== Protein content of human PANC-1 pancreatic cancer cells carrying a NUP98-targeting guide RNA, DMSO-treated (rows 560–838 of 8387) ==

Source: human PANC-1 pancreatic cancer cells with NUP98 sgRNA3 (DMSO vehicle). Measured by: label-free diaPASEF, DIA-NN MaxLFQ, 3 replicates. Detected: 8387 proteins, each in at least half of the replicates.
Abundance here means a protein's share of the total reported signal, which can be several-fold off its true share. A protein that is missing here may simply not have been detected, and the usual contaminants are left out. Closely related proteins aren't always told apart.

- BLVRA – Biliverdin reductase A	400 ppm
- TRA2B – Transformer-2 protein homolog beta	400 ppm
- NUTF2 – Nuclear transport factor 2	400 ppm
- BAIAP2L1 – BAR/IMD domain-containing adapter protein 2-like 1	400 ppm
- RDX – Radixin	400 ppm
- USP39 – Ubiquitin carboxyl-terminal hydrolase 39	390 ppm
- HADHB – Trifunctional enzyme subunit beta, mitochondrial	390 ppm
- YBX2 – Y-box-binding protein 2	390 ppm
- SF3B1 – Splicing factor 3B subunit 1	390 ppm
- YARS2 – Tyrosine--tRNA ligase, mitochondrial	390 ppm
- CPT1A – Carnitine O-palmitoyltransferase 1, liver isoform	390 ppm
- SNRPD2 – Small nuclear ribonucleoprotein Sm D2	390 ppm
- STAT3 – Signal transducer and activator of transcription 3	390 ppm
- NCEH1 – Neutral cholesterol ester hydrolase 1	390 ppm
- TUBB2B – Tubulin beta-2B chain	390 ppm
- DBN1 – Drebrin	390 ppm
- EIF3G – Eukaryotic translation initiation factor 3 subunit G	390 ppm
- CARHSP1 – Calcium-regulated heat-stable protein 1	390 ppm
- TXNDC12 – Thioredoxin domain-containing protein 12	390 ppm
- GMPS – GMP synthase [glutamine-hydrolyzing]	390 ppm
- CALU – Calumenin	390 ppm
- KHSRP – Far upstream element-binding protein 2	390 ppm
- TUBB8 – Tubulin beta-8 chain	390 ppm
- PSMB6 – Proteasome subunit beta type-6	380 ppm
- TOP2A – DNA topoisomerase 2-alpha	380 ppm
- RPL37A – Large ribosomal subunit protein eL43	380 ppm
- CSTB – Cystatin-B	380 ppm
- GLUD1 – Glutamate dehydrogenase 1, mitochondrial	380 ppm
- NES – Nestin	380 ppm
- PRMT1 – Protein arginine N-methyltransferase 1	380 ppm
- PRKAR1A – cAMP-dependent protein kinase type I-alpha regulatory subunit	380 ppm
- TBCE – Tubulin-specific chaperone E	380 ppm
- RAC1 – Ras-related C3 botulinum toxin substrate 1	380 ppm
- ERP29 – Endoplasmic reticulum resident protein 29	380 ppm
- EIF3H – Eukaryotic translation initiation factor 3 subunit H	380 ppm
- TRIM25 – E3 ubiquitin/ISG15 ligase TRIM25	380 ppm
- DES – Desmin	380 ppm
- RPN2 – Dolichyl-diphosphooligosaccharide--protein glycosyltransferase subunit 2	380 ppm
- SRSF7 – Serine/arginine-rich splicing factor 7	380 ppm
- PSMC2 – 26S proteasome regulatory subunit 7	370 ppm
- SMU1 – WD40 repeat-containing protein SMU1	370 ppm
- BOLA2 – BolA-like protein 2	370 ppm
- MRPL10 – Large ribosomal subunit protein uL10m	370 ppm
- COX17 – Cytochrome c oxidase copper chaperone	370 ppm
- SEC23B – Protein transport protein Sec23B	370 ppm
- TMEM109 – Voltage-gated monoatomic cation channel TMEM109	370 ppm
- OGDH – 2-oxoglutarate dehydrogenase complex component E1	370 ppm
- PARP1 – Poly [ADP-ribose] polymerase 1	370 ppm
- FARSB – Phenylalanine--tRNA ligase beta subunit	370 ppm
- CAPN2 – Calpain-2 catalytic subunit	370 ppm
- GOT1 – Aspartate aminotransferase, cytoplasmic	370 ppm
- IARS1 – Isoleucine--tRNA ligase, cytoplasmic	370 ppm
- DDX6 – Probable ATP-dependent RNA helicase DDX6	370 ppm
- MYBBP1A – Myb-binding protein 1A	370 ppm
- DIAPH1 – Protein diaphanous homolog 1	370 ppm
- PSMD8 – 26S proteasome non-ATPase regulatory subunit 8	370 ppm
- LSM2 – U6 snRNA-associated Sm-like protein LSm2	370 ppm
- MCM5 – DNA replication licensing factor MCM5	370 ppm
- GOT2 – Aspartate aminotransferase, mitochondrial	360 ppm
- SLIRP – SRA stem-loop-interacting RNA-binding protein, mitochondrial	360 ppm
- DNAJA1 – DnaJ homolog subfamily A member 1	360 ppm
- UBA2 – SUMO-activating enzyme subunit 2	360 ppm
- TXNRD1 – Thioredoxin reductase 1, cytoplasmic	360 ppm
- MRPL12 – Large ribosomal subunit protein bL12m	360 ppm
- UBE2K – Ubiquitin-conjugating enzyme E2 K	360 ppm
- CDK1 – Cyclin-dependent kinase 1	360 ppm
- MYO1C – Unconventional myosin-Ic	360 ppm
- SHMT2 – Serine hydroxymethyltransferase, mitochondrial	350 ppm
- RRM1 – Ribonucleoside-diphosphate reductase large subunit	350 ppm
- PPP1R14A – Protein phosphatase 1 regulatory subunit 14A	350 ppm
- RALY – RNA-binding protein Raly	350 ppm
- ELOC – Elongin-C	350 ppm
- TMCO1 – Calcium load-activated calcium channel	350 ppm
- ACTR1A – Alpha-centractin	350 ppm
- TIMM13 – Mitochondrial import inner membrane translocase subunit Tim13	350 ppm
- MARS1 – Methionine--tRNA ligase, cytoplasmic	350 ppm
- PSMC3 – 26S proteasome regulatory subunit 6A	350 ppm
- RBBP4 – Histone-binding protein RBBP4	350 ppm
- PSMC5 – 26S proteasome regulatory subunit 8	350 ppm
- CHCHD2 – Coiled-coil-helix-coiled-coil-helix domain-containing protein 2	350 ppm
- ANPEP – Aminopeptidase N	350 ppm
- NUDT21 – Cleavage and polyadenylation specificity factor subunit 5	350 ppm
- YWHAH – 14-3-3 protein eta	350 ppm
- TPP1 – Tripeptidyl-peptidase 1	350 ppm
- PSMC1 – 26S proteasome regulatory subunit 4	350 ppm
- MCM3 – DNA replication licensing factor MCM3	350 ppm
- PAK2 – Serine/threonine-protein kinase PAK 2	350 ppm
- EIF4G1 – Eukaryotic translation initiation factor 4 gamma 1	350 ppm
- CAPN1 – Calpain-1 catalytic subunit	350 ppm
- HSP90AA4P – Putative heat shock protein HSP 90-alpha A4	340 ppm
- GSPT1 – Eukaryotic peptide chain release factor GTP-binding subunit ERF3A	340 ppm
- ATP5PD – ATP synthase peripheral stalk subunit d, mitochondrial	340 ppm
- ARL3 – ADP-ribosylation factor-like protein 3	340 ppm
- COPA – Coatomer subunit alpha	340 ppm
- PABPC4 – Polyadenylate-binding protein 4	340 ppm
- ATP5PB – ATP synthase peripheral stalk subunit b, mitochondrial	340 ppm
- SARS1 – Serine--tRNA ligase, cytoplasmic	340 ppm
- SMS – Spermine synthase	340 ppm
- PSAT1 – Phosphoserine aminotransferase	340 ppm
- MCM7 – DNA replication licensing factor MCM7	340 ppm
- HMGB2 – High mobility group protein B2	340 ppm
- DYNC1LI1 – Cytoplasmic dynein 1 light intermediate chain 1	340 ppm
- ABCF1 – ATP-binding cassette sub-family F member 1	340 ppm
- RHOG – Rho-related GTP-binding protein RhoG	340 ppm
- TPR – Nucleoprotein TPR	340 ppm
- LASP1 – LIM and SH3 domain protein 1	340 ppm
- PSMB3 – Proteasome subunit beta type-3	340 ppm
- SLC25A1 – Tricarboxylate transport protein, mitochondrial	340 ppm
- APMAP – Adipocyte plasma membrane-associated protein	340 ppm
- USP14 – Ubiquitin carboxyl-terminal hydrolase 14	340 ppm
- RBM4 – RNA-binding protein 4	340 ppm
- ARF4 – ADP-ribosylation factor 4	340 ppm
- HNRNPA0 – Heterogeneous nuclear ribonucleoprotein A0	330 ppm
- NCAPD2 – Condensin complex subunit 1	330 ppm
- RANGAP1 – Ran GTPase-activating protein 1	330 ppm
- TRMT112 – Multifunctional methyltransferase subunit TRM112-like protein	330 ppm
- SUPT5H – Transcription elongation factor SPT5	330 ppm
- CES1 – Liver carboxylesterase 1	330 ppm
- CORO1B – Coronin-1B	330 ppm
- UQCRC2 – Cytochrome b-c1 complex subunit 2, mitochondrial	330 ppm
- RAB5C – Ras-related protein Rab-5C	330 ppm
- TNPO1 – Transportin-1	330 ppm
- CYC1 – Cytochrome c1, heme protein, mitochondrial	330 ppm
- ECI1 – Enoyl-CoA delta isomerase 1, mitochondrial	330 ppm
- ITPA – Inosine triphosphate pyrophosphatase	330 ppm
- CDC42 – Cell division control protein 42 homolog	330 ppm
- MYADM – Myeloid-associated differentiation marker	330 ppm
- PFDN5 – Prefoldin subunit 5	330 ppm
- ANXA6 – Annexin A6	330 ppm
- BAIAP2 – BAR/IMD domain-containing adapter protein 2	330 ppm
- GSTM3 – Glutathione S-transferase Mu 3	320 ppm
- PSME1 – Proteasome activator complex subunit 1	320 ppm
- PSMC6 – 26S proteasome regulatory subunit 10B	320 ppm
- VPS4B – Vacuolar protein sorting-associated protein 4B	320 ppm
- GRSF1 – G-rich sequence factor 1	320 ppm
- FXR1 – RNA-binding protein FXR1	320 ppm
- ARL6IP1 – ADP-ribosylation factor-like protein 6-interacting protein 1	320 ppm
- SNRPB2 – U2 small nuclear ribonucleoprotein B''	320 ppm
- MRPS34 – Small ribosomal subunit protein mS34	320 ppm
- ADH5 – Alcohol dehydrogenase class-3	320 ppm
- SCP2 – Sterol carrier protein 2	320 ppm
- NT5E – 5'-nucleotidase	320 ppm
- CAPRIN1 – Caprin-1	320 ppm
- TRAP1 – Heat shock protein 75 kDa, mitochondrial	320 ppm
- EEF1E1 – Eukaryotic translation elongation factor 1 epsilon-1	320 ppm
- NDUFA4 – Cytochrome c oxidase subunit NDUFA4	320 ppm
- ALDH18A1 – Delta-1-pyrroline-5-carboxylate synthase	320 ppm
- ATL3 – Atlastin-3	320 ppm
- LRRK1 – Leucine-rich repeat serine/threonine-protein kinase 1	320 ppm
- TOMM70 – Mitochondrial import receptor subunit TOM70	320 ppm
- PPP2R1A – Serine/threonine-protein phosphatase 2A 65 kDa regulatory subunit A alpha isoform	320 ppm
- SMARCA5 – SWI/SNF-related matrix-associated actin-dependent regulator of chromatin subfamily A member 5	320 ppm
- PUF60 – Poly(U)-binding-splicing factor PUF60	320 ppm
- CRIP2 – Cysteine-rich protein 2	320 ppm
- SAR1B – Small COPII coat GTPase SAR1B	320 ppm
- RTCB – RNA-splicing ligase RtcB homolog	320 ppm
- ELAVL1 – ELAV-like protein 1	320 ppm
- CPNE1 – Copine-1	310 ppm
- ERO1A – ERO1-like protein alpha	310 ppm
- PSMA3 – Proteasome subunit alpha type-3	310 ppm
- PRMT5 – Protein arginine N-methyltransferase 5	310 ppm
- MAP4 – Microtubule-associated protein 4	310 ppm
- PPP1CA – Serine/threonine-protein phosphatase PP1-alpha catalytic subunit	310 ppm
- PAK4 – Serine/threonine-protein kinase PAK 4	310 ppm
- RBM8A – RNA-binding protein 8A	310 ppm
- PRDX4 – Peroxiredoxin-4	310 ppm
- MED29 – Mediator of RNA polymerase II transcription subunit 29	310 ppm
- ETFA – Electron transfer flavoprotein subunit alpha, mitochondrial	310 ppm
- RBM39 – RNA-binding protein 39	310 ppm
- DLAT – Dihydrolipoyllysine-residue acetyltransferase component of pyruvate dehydrogenase complex, mitochondrial	310 ppm
- SCAMP3 – Secretory carrier-associated membrane protein 3	310 ppm
- DNAJA2 – DnaJ homolog subfamily A member 2	310 ppm
- DBNL – Drebrin-like protein	310 ppm
- SARNP – SAP domain-containing ribonucleoprotein	310 ppm
- ESYT1 – Extended synaptotagmin-1	310 ppm
- AKR1B1 – Aldo-keto reductase family 1 member B1	310 ppm
- TNPO3 – Transportin-3	310 ppm
- EIF5B – Eukaryotic translation initiation factor 5B	310 ppm
- RRS1 – Ribosome biogenesis regulatory protein homolog	310 ppm
- CSNK2A1 – Casein kinase II subunit alpha	310 ppm
- MAGOHB – Protein mago nashi homolog 2	310 ppm
- HEXB – Beta-hexosaminidase subunit beta	310 ppm
- PADI2 – Protein-arginine deiminase type-2	310 ppm
- ITGA2 – Integrin alpha-2	310 ppm
- RSU1 – Ras suppressor protein 1	310 ppm
- HNRNPR – Heterogeneous nuclear ribonucleoprotein R	310 ppm
- HP1BP3 – Heterochromatin protein 1-binding protein 3	310 ppm
- HADH – Hydroxyacyl-coenzyme A dehydrogenase, mitochondrial	310 ppm
- SRRM2 – Serine/arginine repetitive matrix protein 2	310 ppm
- SF3B2 – Splicing factor 3B subunit 2	310 ppm
- DDX1 – ATP-dependent RNA helicase DDX1	310 ppm
- RSL1D1 – Ribosomal L1 domain-containing protein 1	310 ppm
- CDC37 – Hsp90 co-chaperone Cdc37	300 ppm
- FKBP10 – Peptidyl-prolyl cis-trans isomerase FKBP10	300 ppm
- SF3A2 – Splicing factor 3A subunit 2	300 ppm
- ATP5MG – ATP synthase F(0) complex subunit g, mitochondrial	300 ppm
- PDAP1 – 28 kDa heat- and acid-stable phosphoprotein	300 ppm
- BUB3 – Mitotic checkpoint protein BUB3	300 ppm
- EIF2S1 – Eukaryotic translation initiation factor 2 subunit 1	300 ppm
- IGF2BP1 – Insulin-like growth factor 2 mRNA-binding protein 1	300 ppm
- COPG1 – Coatomer subunit gamma-1	300 ppm
- PSMA2 – Proteasome subunit alpha type-2	300 ppm
- GRPEL1 – GrpE protein homolog 1, mitochondrial	300 ppm
- UFD1 – Ubiquitin recognition factor in ER-associated degradation protein 1	300 ppm
- ABCE1 – ATP-binding cassette sub-family E member 1	300 ppm
- LMNB1 – Lamin-B1	300 ppm
- MCM6 – DNA replication licensing factor MCM6	300 ppm
- HGS – Hepatocyte growth factor-regulated tyrosine kinase substrate	300 ppm
- TARDBP – TAR DNA-binding protein 43	300 ppm
- ISYNA1 – Inositol-3-phosphate synthase 1	300 ppm
- ANXA4 – Annexin A4	300 ppm
- SF3B3 – Splicing factor 3B subunit 3	300 ppm
- PSME3 – Proteasome activator complex subunit 3	300 ppm
- SAE1 – SUMO-activating enzyme subunit 1	300 ppm
- SDHA – Succinate dehydrogenase [ubiquinone] flavoprotein subunit, mitochondrial	300 ppm
- MAT2A – S-adenosylmethionine synthase isoform type-2	300 ppm
- HDGF – Hepatoma-derived growth factor	300 ppm
- API5 – Apoptosis inhibitor 5	300 ppm
- AIFM1 – Apoptosis-inducing factor 1, mitochondrial	300 ppm
- AK1 – Adenylate kinase isoenzyme 1	300 ppm
- SERPINB6 – Serpin B6	300 ppm
- PFAS – Phosphoribosylformylglycinamidine synthase	300 ppm
- NUMA1 – Nuclear mitotic apparatus protein 1	300 ppm
- NPLOC4 – Nuclear protein localization protein 4 homolog	290 ppm
- PPP1CC – Serine/threonine-protein phosphatase PP1-gamma catalytic subunit	290 ppm
- PSMD11 – 26S proteasome non-ATPase regulatory subunit 11	290 ppm
- SEPTIN11 – Septin-11	290 ppm
- BCAP31 – B-cell receptor-associated protein 31	290 ppm
- SEC24C – Protein transport protein Sec24C	290 ppm
- LARP1 – La-related protein 1	290 ppm
- GNB2 – Guanine nucleotide-binding protein G(I)/G(S)/G(T) subunit beta-2	290 ppm
- CORO1C – Coronin-1C	290 ppm
- PPM1G – Protein phosphatase 1G	290 ppm
- MTHFD2 – Bifunctional methylenetetrahydrofolate dehydrogenase/cyclohydrolase, mitochondrial	290 ppm
- ARPC1B – Actin-related protein 2/3 complex subunit 1B	290 ppm
- TBCB – Tubulin-folding cofactor B	290 ppm
- ARCN1 – Coatomer subunit delta	290 ppm
- MTX2 – Metaxin-2	290 ppm
- EIF2S2 – Eukaryotic translation initiation factor 2 subunit 2	290 ppm
- UQCRC1 – Cytochrome b-c1 complex subunit 1, mitochondrial	290 ppm
- ATP5F1C – ATP synthase F(1) complex subunit gamma, mitochondrial	290 ppm
- RIC8A – Chaperone Ric-8A	290 ppm
- DPP3 – Dipeptidyl peptidase 3	290 ppm
- BASP1 – Brain acid soluble protein 1	290 ppm
- CYRIB – CYFIP-related Rac1 interactor B	290 ppm
- FH – Fumarate hydratase, mitochondrial	290 ppm
- FAM162A – Protein FAM162A	290 ppm
- SNRNP70 – U1 small nuclear ribonucleoprotein 70 kDa	290 ppm
- UBE2I – SUMO-conjugating enzyme UBC9	290 ppm
- JPT2 – Jupiter microtubule associated homolog 2	290 ppm
- SNRPA1 – U2 small nuclear ribonucleoprotein A'	290 ppm
- CMSS1 – Protein CMSS1	290 ppm
- PBDC1 – Protein PBDC1	290 ppm
- HDAC1 – Histone deacetylase 1	290 ppm
- ACTBL2 – Beta-actin-like protein 2	290 ppm
- EPB41L2 – Band 4.1-like protein 2	290 ppm
- CKAP4 – Cytoskeleton-associated protein 4	280 ppm
- UBE2L3 – Ubiquitin-conjugating enzyme E2 L3	280 ppm
- REEP5 – Receptor expression-enhancing protein 5	280 ppm
- DHX15 – ATP-dependent RNA helicase DHX15	280 ppm
- ANP32E – Acidic leucine-rich nuclear phosphoprotein 32 family member E	280 ppm
- CLNS1A – Methylosome subunit pICln	280 ppm
- DNAJC8 – DnaJ homolog subfamily C member 8	280 ppm
- UQCRH – Cytochrome b-c1 complex subunit 6, mitochondrial	280 ppm
- PSMB7 – Proteasome subunit beta type-7	280 ppm
- SF3A1 – Splicing factor 3A subunit 1	280 ppm
- DPYSL2 – Dihydropyrimidinase-related protein 2	280 ppm
- ACADM – Medium-chain specific acyl-CoA dehydrogenase, mitochondrial	280 ppm
- ANXA2P2 – Putative annexin A2-like protein	280 ppm
- NOP2 – 28S rRNA (cytosine(4447)-C(5))-methyltransferase	280 ppm
- GTF2I – General transcription factor II-I	280 ppm
- MYG1 – MYG1 exonuclease	280 ppm
- GIPC1 – PDZ domain-containing protein GIPC1	280 ppm
- NAXE – NAD(P)H-hydrate epimerase	280 ppm
- ITGA3 – Integrin alpha-3	280 ppm
- SF3A3 – Splicing factor 3A subunit 3	280 ppm
- USP5 – Ubiquitin carboxyl-terminal hydrolase 5	280 ppm
- XPO5 – Exportin-5	280 ppm
- SNRPD1 – Small nuclear ribonucleoprotein Sm D1	270 ppm